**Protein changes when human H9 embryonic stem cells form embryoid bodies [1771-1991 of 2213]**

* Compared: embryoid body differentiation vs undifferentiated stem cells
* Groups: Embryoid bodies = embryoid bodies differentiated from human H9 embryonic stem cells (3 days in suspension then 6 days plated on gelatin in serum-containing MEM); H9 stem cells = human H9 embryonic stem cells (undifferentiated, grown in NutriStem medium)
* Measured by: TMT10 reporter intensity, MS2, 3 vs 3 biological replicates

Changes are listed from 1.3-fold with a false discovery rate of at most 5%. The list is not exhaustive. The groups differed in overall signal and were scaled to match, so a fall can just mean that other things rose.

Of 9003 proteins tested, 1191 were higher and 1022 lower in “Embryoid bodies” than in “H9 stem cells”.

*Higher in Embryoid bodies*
ACAD10 (Acyl-CoA dehydrogenase family member 10): 1.4×, 3/3 agree, q=3e-05; HEXD (Hexosaminidase D): 1.4×, 3/3 agree, q=0.0008; TMEM192 (Transmembrane protein 192): 1.4×, 3/3 agree, q=4e-05; IGFBP5 (Insulin-like growth factor-binding protein 5): 1.4×, 3/3 agree, q=3e-05; GUSB (Beta-glucuronidase): 1.4×, 3/3 agree, q=1e-05; FER (Tyrosine-protein kinase Fer): 1.4×, 3/3 agree, q=1e-05; SLC25A16 (Solute carrier family 25 member 16): 1.4×, 3/3 agree, q=0.0007; GLIPR2 (Golgi-associated plant pathogenesis-related protein 1): 1.4×, 3/3 agree, q=1e-05; NUCKS1 (Nuclear ubiquitous casein and cyclin-dependent kinase substrate 1): 1.4×, 3/3 agree, q=0.0001; DCHS1 (Protocadherin-16): 1.4×, 3/3 agree, q=1e-05; JCAD (Junctional cadherin 5-associated protein): 1.4×, 3/3 agree, q=3e-05; GGA2 (ADP-ribosylation factor-binding protein GGA2): 1.4×, 3/3 agree, q=1e-05.
RBMS2 (RNA-binding motif, single-stranded-interacting protein 2): 1.4×, 3/3 agree, q=0.0002; TAGLN3 (Transgelin-3): 1.4×, 3/3 agree, q=1e-05; KIAA1549 (UPF0606 protein KIAA1549): 1.4×, 3/3 agree, q=0.0004; EEF1A2 (Elongation factor 1-alpha 2): 1.4×, 3/3 agree, q=2e-05; KAZN (Kazrin): 1.4×, 3/3 agree, q=3e-05; ARFGAP3 (ADP-ribosylation factor GTPase-activating protein 3): 1.4×, 3/3 agree, q=3e-05; NOVA1 (RNA-binding protein Nova-1): 1.4×, 3/3 agree, q=3e-05; ARSB (Arylsulfatase B): 1.4×, 3/3 agree, q=2e-05; PFN2 (Profilin): 1.4×, 3/3 agree, q=1e-05; ATP2B4 (Plasma membrane calcium-transporting ATPase 4): 1.4×, 3/3 agree, q=6e-05; SLF2 (SMC5-SMC6 complex localization factor protein 2): 1.4×, 3/3 agree, q=0.008; TBL1X (F-box-like/WD repeat-containing protein TBL1X): 1.4×, 3/3 agree, q=1e-05.
PDGFRA (Platelet-derived growth factor receptor alpha): 1.4×, 3/3 agree, q=0.0004; ADAMTS12 (A disintegrin and metalloproteinase with thrombospondin motifs 12): 1.4×, 3/3 agree, q=0.0007; ALDH7A1 (Alpha-aminoadipic semialdehyde dehydrogenase): 1.4×, 3/3 agree, q=1e-05; RO60 (RNA-binding protein RO60): 1.4×, 3/3 agree, q=1e-05; EEA1 (Early endosome antigen 1): 1.4×, 3/3 agree, q=1e-05; C2CD2 (C2 domain-containing protein 2): 1.4×, 3/3 agree, q=0.0004; CZIB (CXXC motif containing zinc binding protein): 1.4×, 3/3 agree, q=4e-05; TIAM1 (Rho guanine nucleotide exchange factor TIAM1): 1.4×, 3/3 agree, q=3e-05; C1orf198 (Uncharacterized protein C1orf198): 1.4×, 3/3 agree, q=1e-05; CRACD (Capping protein-inhibiting regulator of actin dynamics): 1.4×, 3/3 agree, q=5e-05; VWF (von Willebrand factor): 1.4×, 3/3 agree, q=0.001; IFT122 (Intraflagellar transport protein 122 homolog): 1.4×, 3/3 agree, q=1e-05.
FAM162A (Protein FAM162A): 1.4×, 3/3 agree, q=1e-05; BRF1 (Transcription factor IIIB 90 kDa subunit): 1.4×, 3/3 agree, q=0.0002; ITPRID2 (Protein ITPRID2): 1.4×, 3/3 agree, q=2e-05; TFAP2A (Transcription factor AP-2-alpha): 1.4×, 3/3 agree, q=0.02; RASSF8 (Ras association domain-containing protein 8): 1.4×, 3/3 agree, q=0.0005; IFIT5 (Interferon-induced protein with tetratricopeptide repeats 5): 1.4×, 3/3 agree, q=1e-05; TMOD2 (Tropomodulin-2): 1.4×, 3/3 agree, q=8e-05; MMP1 (Interstitial collagenase): 1.4×, 3/3 agree, q=0.03; H1-5 (Histone H1.5): 1.4×, 3/3 agree, q=2e-05; MECR (Enoyl-[acyl-carrier-protein] reductase, mitochondrial): 1.4×, 3/3 agree, q=1e-05; MYO6 (Unconventional myosin-VI): 1.4×, 3/3 agree, q=2e-05; ART4 (Ecto-ADP-ribosyltransferase 4): 1.4×, 3/3 agree, q=9e-05.
PSMD10 (26S proteasome non-ATPase regulatory subunit 10): 1.4×, 3/3 agree, q=2e-05; FAM114A2 (Protein FAM114A2): 1.4×, 3/3 agree, q=1e-05; ZFX/ZFY (Zinc finger X-chromosomal protein): 1.4×, 3/3 agree, q=0.01; CA8 (Carbonic anhydrase-related protein): 1.4×, 3/3 agree, q=2e-05; SMPD1 (Sphingomyelin phosphodiesterase): 1.4×, 3/3 agree, q=0.01; MBNL1 (Muscleblind-like protein 1): 1.4×, 3/3 agree, q=2e-05; AGRN (Agrin): 1.4×, 3/3 agree, q=1e-05; RTN2 (Reticulon-2): 1.4×, 3/3 agree, q=0.001; KBTBD11 (Kelch repeat and BTB domain-containing protein 11): 1.4×, 3/3 agree, q=7e-05; H2AX (Histone H2AX): 1.4×, 3/3 agree, q=1e-05; NEMP1 (Nuclear envelope integral membrane protein 1): 1.4×, 3/3 agree, q=9e-05; FBXW9 (F-box/WD repeat-containing protein 9): 1.4×, 3/3 agree, q=0.001.
SEPSECS (O-phosphoseryl-tRNA(Sec) selenium transferase): 1.4×, 3/3 agree, q=0.0002; RASSF2 (Ras association domain-containing protein 2): 1.4×, 3/3 agree, q=2e-05; PLEKHA7 (Pleckstrin homology domain-containing family A member 7): 1.4×, 3/3 agree, q=2e-05; PTPRD (Receptor-type tyrosine-protein phosphatase delta): 1.4×, 3/3 agree, q=4e-05; KIFC3 (Kinesin-like protein KIFC3): 1.4×, 3/3 agree, q=0.0001; PRKACA (cAMP-dependent protein kinase catalytic subunit alpha): 1.4×, 3/3 agree, q=1e-05; LARP6 (La-related protein 6): 1.4×, 3/3 agree, q=0.0002; ADA (Adenosine deaminase): 1.4×, 3/3 agree, q=2e-05; EPHA4 (Ephrin type-A receptor 4): 1.4×, 3/3 agree, q=0.002; LAMA4 (Laminin subunit alpha-4): 1.4×, 3/3 agree, q=1e-05; PANK4 (4'-phosphopantetheine phosphatase): 1.4×, 3/3 agree, q=8e-05; ZBTB40 (Zinc finger and BTB domain-containing protein 40): 1.4×, 3/3 agree, q=2e-05.
SFXN3 (Sideroflexin-3): 1.4×, 3/3 agree, q=2e-05; ZNF608 (Zinc finger protein 608): 1.4×, 3/3 agree, q=1e-05; LDB1 (LIM domain-binding protein 1): 1.4×, 3/3 agree, q=1e-05; JUND (Transcription factor JunD): 1.4×, 3/3 agree, q=2e-05; COX7C (Cytochrome c oxidase subunit 7C, mitochondrial): 1.4×, 3/3 agree, q=0.01; PSEN2 (Presenilin-2): 1.4×, 3/3 agree, q=0.01; CDK14 (Cyclin-dependent kinase 14): 1.4×, 3/3 agree, q=2e-05; CCDC22 (Coiled-coil domain-containing protein 22): 1.4×, 3/3 agree, q=0.0007; GALT (Galactose-1-phosphate uridylyltransferase): 1.4×, 3/3 agree, q=2e-05; ARL3 (ADP-ribosylation factor-like protein 3): 1.4×, 3/3 agree, q=1e-05; BACC1 (BPTF-associated chromatin complex component 1): 1.4×, 3/3 agree, q=2e-05; GYS1 (Glycogen [starch] synthase, muscle): 1.4×, 3/3 agree, q=1e-05.
NEK1 (Serine/threonine-protein kinase Nek1): 1.4×, 3/3 agree, q=2e-05; OARD1 (ADP-ribose glycohydrolase OARD1): 1.4×, 3/3 agree, q=1e-05; ERAP1 (Endoplasmic reticulum aminopeptidase 1): 1.4×, 3/3 agree, q=2e-05; DMXL2 (DmX-like protein 2): 1.4×, 3/3 agree, q=8e-05; GBE1 (1,4-alpha-glucan-branching enzyme): 1.4×, 3/3 agree, q=2e-05; IFI35 (Interferon-induced 35 kDa protein): 1.4×, 3/3 agree, q=0.0009; AFAP1 (Actin filament-associated protein 1): 1.4×, 3/3 agree, q=2e-05; KIRREL1 (Kin of IRRE-like protein 1): 1.4×, 3/3 agree, q=2e-05; COMT (Catechol O-methyltransferase): 1.4×, 3/3 agree, q=1e-05; CPVL (Probable serine carboxypeptidase CPVL): 1.4×, 3/3 agree, q=3e-05; THEM6 (Protein THEM6): 1.4×, 3/3 agree, q=6e-05; AKAP12 (A-kinase anchor protein 12): 1.4×, 3/3 agree, q=1e-05.
CRIM1 (Cysteine-rich motor neuron 1 protein): 1.4×, 3/3 agree, q=7e-05; NUP210 (Nuclear pore membrane glycoprotein 210): 1.4×, 3/3 agree, q=2e-05; FZD6 (Frizzled-6): 1.4×, 3/3 agree, q=0.007; PPP1R12B (Protein phosphatase 1 regulatory subunit 12B): 1.4×, 3/3 agree, q=5e-05; ARHGEF12 (Rho guanine nucleotide exchange factor 12): 1.4×, 3/3 agree, q=2e-05; UBQLN4 (Ubiquilin-4): 1.4×, 3/3 agree, q=2e-05; ALKBH5 (RNA demethylase ALKBH5): 1.4×, 3/3 agree, q=2e-05; LIPT2 (Octanoyl-[acyl-carrier-protein]:protein N-octanoyltransferase LIPT2, mitochondrial): 1.4×, 3/3 agree, q=0.0006; PPIP5K2 (Inositol hexakisphosphate and diphosphoinositol-pentakisphosphate kinase 2): 1.4×, 3/3 agree, q=0.0001; BLOC1S5 (Biogenesis of lysosome-related organelles complex 1 subunit 5): 1.4×, 3/3 agree, q=5e-05; SLC25A40 (Mitochondrial glutathione transporter SLC25A40): 1.4×, 3/3 agree, q=0.0004; DXO (Decapping and exoribonuclease protein): 1.4×, 3/3 agree, q=0.002.
NIPSNAP2 (Protein NipSnap homolog 2): 1.4×, 3/3 agree, q=0.0001; ADK (Adenosine kinase): 1.4×, 3/3 agree, q=4e-05; FLYWCH2 (FLYWCH family member 2): 1.4×, 3/3 agree, q=9e-05.

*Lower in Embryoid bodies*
FAAH (Fatty-acid amide hydrolase 1): 1.3×, 3/3 agree, q=0.005; CHAF1B (Chromatin assembly factor 1 subunit B): 1.3×, 3/3 agree, q=3e-05; TRO (Trophinin): 1.3×, 3/3 agree, q=0.002; MRPL34 (Large ribosomal subunit protein bL34m): 1.3×, 3/3 agree, q=0.003; UMPS (Uridine 5'-monophosphate synthase): 1.3×, 3/3 agree, q=3e-05; IMP4 (U3 small nucleolar ribonucleoprotein protein IMP4): 1.3×, 3/3 agree, q=3e-05; ZNF724 (Zinc finger protein 724): 1.3×, 3/3 agree, q=7e-05; APBA3 (Amyloid-beta A4 precursor protein-binding family A member 3): 1.3×, 3/3 agree, q=0.0006; UBE2A (Ubiquitin-conjugating enzyme E2 A): 1.3×, 3/3 agree, q=3e-05; UTP4 (U3 small nucleolar RNA-associated protein 4 homolog): 1.3×, 3/3 agree, q=3e-05; DCAF13 (DDB1- and CUL4-associated factor 13): 1.3×, 3/3 agree, q=3e-05; CECR2 (Chromatin remodeling regulator CECR2): 1.3×, 3/3 agree, q=3e-05; ABCF3 (ATP-binding cassette sub-family F member 3): 1.3×, 3/3 agree, q=3e-05; MAN2A1 (Alpha-mannosidase 2): 1.3×, 3/3 agree, q=2e-05; RPL4 (Large ribosomal subunit protein uL4): 1.3×, 3/3 agree, q=3e-05; SH3GL1 (Endophilin-A2): 1.3×, 3/3 agree, q=3e-05; PDF (Peptide deformylase, mitochondrial): 1.3×, 3/3 agree, q=0.001; AASS (Alpha-aminoadipic semialdehyde synthase, mitochondrial): 1.3×, 3/3 agree, q=3e-05; POLR1A (DNA-directed RNA polymerase I subunit RPA1): 1.3×, 3/3 agree, q=3e-05; HSPA14 (Heat shock 70 kDa protein 14): 1.3×, 3/3 agree, q=3e-05; METTL2A (tRNA N(3)-cytidine methyltransferase METTL2A): 1.3×, 3/3 agree, q=0.002; ME1 (NADP-dependent malic enzyme): 1.3×, 3/3 agree, q=3e-05; KARS1 (Lysine--tRNA ligase): 1.3×, 3/3 agree, q=3e-05; INCENP (Inner centromere protein): 1.3×, 3/3 agree, q=3e-05.
NDUFAF7 (Protein arginine methyltransferase NDUFAF7, mitochondrial): 1.3×, 3/3 agree, q=3e-05; MT1F (Metallothionein-1F): 1.3×, 3/3 agree, q=0.006; PCK2 (Phosphoenolpyruvate carboxykinase [GTP], mitochondrial): 1.3×, 3/3 agree, q=3e-05; LSM12 (Protein LSM12): 1.3×, 3/3 agree, q=4e-05; BCL2L12 (Bcl-2-like protein 12): 1.3×, 3/3 agree, q=0.003; OBI1 (ORC ubiquitin ligase 1): 1.3×, 3/3 agree, q=2e-05; SMIM12 (Small integral membrane protein 12): 1.3×, 3/3 agree, q=0.002; RPL7 (Large ribosomal subunit protein uL30): 1.3×, 3/3 agree, q=3e-05; RTKN2 (Rhotekin-2): 1.3×, 3/3 agree, q=0.001; SPATS2L (SPATS2-like protein): 1.3×, 3/3 agree, q=2e-05; SUZ12 (Polycomb protein SUZ12): 1.3×, 3/3 agree, q=3e-05; HCFC2 (Host cell factor 2): 1.3×, 3/3 agree, q=0.008; STK24 (Serine/threonine-protein kinase 24): 1.3×, 3/3 agree, q=2e-05; POLRMT (DNA-directed RNA polymerase, mitochondrial): 1.3×, 3/3 agree, q=3e-05; MRPS31 (Small ribosomal subunit protein mS31): 1.3×, 3/3 agree, q=3e-05; RNASEH2A (Ribonuclease H2 subunit A): 1.3×, 3/3 agree, q=2e-05; BET1L (BET1-like protein): 1.3×, 3/3 agree, q=0.0007; SURF1 (Surfeit locus protein 1): 1.3×, 3/3 agree, q=3e-05; PCBP2 (Poly(rC) binding protein 2): 1.3×, 3/3 agree, q=3e-05; SDAD1 (Protein SDA1 homolog): 1.3×, 3/3 agree, q=7e-05; PTOV1 (Prostate tumor-overexpressed gene 1 protein): 1.3×, 3/3 agree, q=0.0002; NSDHL (Sterol-4-alpha-carboxylate 3-dehydrogenase, decarboxylating): 1.3×, 3/3 agree, q=3e-05; DDX20 (Probable ATP-dependent RNA helicase DDX20): 1.3×, 3/3 agree, q=3e-05; RRM2B (Ribonucleoside-diphosphate reductase subunit M2 B): 1.3×, 3/3 agree, q=3e-05.
MTREX (Exosome RNA helicase MTR4): 1.3×, 3/3 agree, q=3e-05; PNPLA2 (Patatin-like phospholipase domain-containing protein 2): 1.3×, 3/3 agree, q=0.01; EIF2D (Eukaryotic translation initiation factor 2D): 1.3×, 3/3 agree, q=3e-05; POR (NADPH--cytochrome P450 reductase): 1.3×, 3/3 agree, q=3e-05; ZIC2 (Zinc finger protein ZIC 2): 1.3×, 3/3 agree, q=0.0003; PRKCH (Protein kinase C eta type): 1.3×, 3/3 agree, q=0.0009; PACSIN3 (Protein kinase C and casein kinase substrate in neurons protein 3): 1.3×, 3/3 agree, q=2e-05; GYPC (Glycophorin-C): 1.3×, 3/3 agree, q=0.0004; YTHDC2 (3'-5' RNA helicase YTHDC2): 1.3×, 3/3 agree, q=3e-05; GABRA3 (Gamma-aminobutyric acid receptor subunit alpha-3): 1.3×, 3/3 agree, q=0.04; NAV2 (Neuron navigator 2): 1.3×, 3/3 agree, q=3e-05; SLC7A1 (High affinity cationic amino acid transporter 1): 1.3×, 3/3 agree, q=3e-05; FBXO28 (F-box only protein 28): 1.3×, 3/3 agree, q=3e-05; CHORDC1 (Cysteine and histidine-rich domain-containing protein 1): 1.3×, 3/3 agree, q=3e-05; MRPL18 (Large ribosomal subunit protein uL18m): 1.3×, 3/3 agree, q=0.0008; WWP1 (NEDD4-like E3 ubiquitin-protein ligase WWP1): 1.3×, 3/3 agree, q=0.001; RPS3 (Small ribosomal subunit protein uS3): 1.3×, 3/3 agree, q=3e-05; RPL32 (Large ribosomal subunit protein eL32): 1.3×, 3/3 agree, q=3e-05; BMS1 (Ribosome biogenesis protein BMS1 homolog): 1.3×, 3/3 agree, q=3e-05; COA7 (Cytochrome c oxidase assembly factor 7): 1.3×, 3/3 agree, q=4e-05; SCAND1 (SCAN domain-containing protein 1): 1.3×, 3/3 agree, q=0.007; VASP (Vasodilator-stimulated phosphoprotein): 1.3×, 3/3 agree, q=3e-05; CIP2A (Protein CIP2A): 1.3×, 3/3 agree, q=3e-05; PLEKHB2 (Pleckstrin homology domain-containing family B member 2): 1.3×, 3/3 agree, q=0.02.
DNAJA2 (DnaJ homolog subfamily A member 2): 1.3×, 3/3 agree, q=3e-05; PRMT3 (Protein arginine N-methyltransferase 3): 1.3×, 3/3 agree, q=3e-05; SDC4 (Syndecan-4): 1.3×, 3/3 agree, q=8e-05; NCAPG2 (Condensin-2 complex subunit G2): 1.3×, 3/3 agree, q=3e-05; NAA15 (N-alpha-acetyltransferase 15, NatA auxiliary subunit): 1.3×, 3/3 agree, q=3e-05; PIMREG (Protein PIMREG): 1.3×, 3/3 agree, q=0.0003; MRPL17 (Large ribosomal subunit protein bL17m): 1.3×, 3/3 agree, q=3e-05; MAGED1 (Melanoma-associated antigen D1): 1.3×, 3/3 agree, q=4e-05; NGRN (Neugrin): 1.3×, 3/3 agree, q=0.0003; SHMT2 (Serine hydroxymethyltransferase, mitochondrial): 1.3×, 3/3 agree, q=4e-05; HSPA2 (Heat shock-related 70 kDa protein 2): 1.3×, 3/3 agree, q=3e-05; SALL4 (Sal-like protein 4): 1.3×, 3/3 agree, q=4e-05; RPL12 (Large ribosomal subunit protein uL11): 1.3×, 3/3 agree, q=0.0001; RPL6 (Large ribosomal subunit protein eL6): 1.3×, 3/3 agree, q=7e-05; TOMM22 (Mitochondrial import receptor subunit TOM22 homolog): 1.3×, 3/3 agree, q=4e-05; RPSA (Small ribosomal subunit protein uS2): 1.3×, 3/3 agree, q=4e-05; GINS4 (DNA replication complex GINS protein SLD5): 1.3×, 3/3 agree, q=4e-05; CDKAL1 (Threonylcarbamoyladenosine tRNA methylthiotransferase): 1.3×, 3/3 agree, q=4e-05; GIGYF2 (GRB10-interacting GYF protein 2): 1.3×, 3/3 agree, q=4e-05; GPR180 (Integral membrane protein GPR180): 1.3×, 3/3 agree, q=0.03; EEF2 (Elongation factor 2): 1.3×, 3/3 agree, q=4e-05; RPS17 (Small ribosomal subunit protein eS17): 1.3×, 3/3 agree, q=4e-05; DCLK1 (Serine/threonine-protein kinase DCLK1): 1.3×, 3/3 agree, q=5e-05; ATF7IP (Activating transcription factor 7-interacting protein 1): 1.3×, 3/3 agree, q=4e-05.
MRPS15 (Small ribosomal subunit protein uS15m): 1.3×, 3/3 agree, q=4e-05; RAB39A (Ras-related protein Rab-39A): 1.3×, 3/3 agree, q=3e-05; NBEAL2 (Neurobeachin-like protein 2): 1.3×, 3/3 agree, q=5e-05; LTO1 (Protein LTO1 homolog): 1.3×, 3/3 agree, q=0.02; RPL13 (Large ribosomal subunit protein eL13): 1.3×, 3/3 agree, q=4e-05; RPS3A (Small ribosomal subunit protein eS1): 1.3×, 3/3 agree, q=4e-05; RPS20 (Small ribosomal subunit protein uS10): 1.3×, 3/3 agree, q=4e-05; RAB20 (Ras-related protein Rab-20): 1.3×, 3/3 agree, q=0.0008; BLM (RecQ-like DNA helicase BLM): 1.3×, 3/3 agree, q=4e-05; RPS26/RPS26P11 (Small ribosomal subunit protein eS26): 1.3×, 3/3 agree, q=4e-05; CHST6/CHST5 (Carbohydrate sulfotransferase 6): 1.3×, 3/3 agree, q=0.0002; RPL8 (Large ribosomal subunit protein uL2): 1.3×, 3/3 agree, q=4e-05; RPL37A (Large ribosomal subunit protein eL43): 1.3×, 3/3 agree, q=4e-05; DDX18 (ATP-dependent RNA helicase DDX18): 1.3×, 3/3 agree, q=4e-05.